# ENPP3, Ectonucleotide pyrophosphatase/phosphodiesterase family member 3 in Homo sapiens [O14638]

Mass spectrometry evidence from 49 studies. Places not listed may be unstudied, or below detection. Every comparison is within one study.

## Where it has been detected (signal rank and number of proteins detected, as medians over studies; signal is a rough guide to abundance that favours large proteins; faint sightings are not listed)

skin-derived mast cells	no. 800 of 4100 (1 study)
skin mast cells	no. 740 of 2900 (1 study)
bronchoalveolar lavage fluid	no. 780 of 2000 (1 study)
adipose tissue mast cells	no. 1000 of 3000 (1 study)
feces (microbial community with Homo sapiens)	no. 870 of 1600 (2 studies, 110 to 1600)
sperm	no. 1500 of 4500 (4 studies, 500 to 1700)
intestine	no. 1000 of 2200 (1 study)
uterine fluid	no. 1100 of 2400 (1 study)
ovarian tumor	no. 2000 of 6400 (1 study)
tear fluid	no. 1500 of 2400 (2 studies, 1100 to 1800)
ileum	no. 2000 of 3500 (1 study)
UT-7 cells	no. 2700 of 5900 (1 study)
SET-2 cells	no. 2900 of 5900 (1 study)
kidney tubulointerstitium	no. 3300 of 6800 (1 study)
jejunal enterocytes	no. 3200 of 6200 (1 study)
kidney	no. 2900 of 4500 (3 studies, 1200 to 4100)
jejunal mucosa	no. 3500 of 6400 (1 study)
kidney cortex	no. 3500 of 6200 (1 study)
colon organoids	no. 3500 of 5400 (2 studies, 2300 to 4600)
MEG-01 cells	no. 4100 of 7300 (2 studies, 3300 to 5000)
HepG2 cells	no. 4800 of 8200 (7 studies, 2600 to 6100)
Huh7 cells	no. 4600 of 6900 (1 study)
K562 cells	no. 4700 of 7300 (7 studies, 2600 to 5800)
Huh7 cells (Homo sapiens with MERS coronavirus)	no. 4700 of 6900 (1 study)

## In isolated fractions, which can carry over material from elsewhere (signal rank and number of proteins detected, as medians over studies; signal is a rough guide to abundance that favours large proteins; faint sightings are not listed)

amniotic fluid, extracellular vesicles	no. 300 of 3400 (3 studies, 260 to 460)

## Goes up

adrenal gland tissue from children | adrenocortical tumour vs normal adrenal tissue | 1.8x (n=32)
human C3A hepatocellular carcinoma cells | 3D culture vs 2D culture | 1.6x (n=3)
human K562 cells with SNORD98 gene inactivated | PMA vs untreated, in SNORD98-inactivated cells | 1.5x (n=4)
human K562 chronic myeloid leukemia cells and their imatinib-resistant derivative ImR | imatinib-resistant ImR vs parental K562, both drug-free | 1.6x (n=4)
fresh-frozen tumour tissue from patients with liver or bile duct cancers | hepatocellular carcinoma vs intrahepatic cholangiocarcinoma on normal liver | 6.7x (n=6)

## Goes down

extracellular vesicles isolated from human amniotic fluid | term vs second trimester gestation | 2.9x (n=6)
human Huh7 hepatoma cells | SARS-CoV infection (48 h) vs mock | 1.5x (n=3)
ileal biopsies from patients with Crohn's disease | ulcer edge vs paired non-involved tissue | 3.9x (n=8)
human induced pluripotent stem cells 201B7 vs human dermal fibroblasts HDF1388 in culture | iPSC 201B7 vs parental dermal fibroblasts | quantified only in Fibroblasts (n=3)
early-stage non-small cell lung cancer tumours | squamous cell carcinoma vs adenocarcinoma | 1.6x (n=32)
early-stage non-small cell lung cancer tumours | large cell neuroendocrine carcinoma vs adenocarcinoma | 1.6x (n=10)
human MEG-01 megakaryoblastic cells | wild-type FLI1 overexpression vs empty vector | 1.8x (n=4)

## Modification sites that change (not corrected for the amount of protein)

T205 phosphorylation (O14638): human skin-derived mast cells cultured from skin | SCF (30 min) vs untreated | 1.9x lower (n=3)
T205 phosphorylation (O14638): human skin-derived mast cells cultured from foreskin tissue | SCF (30 min) vs untreated | 1.9x lower (n=3)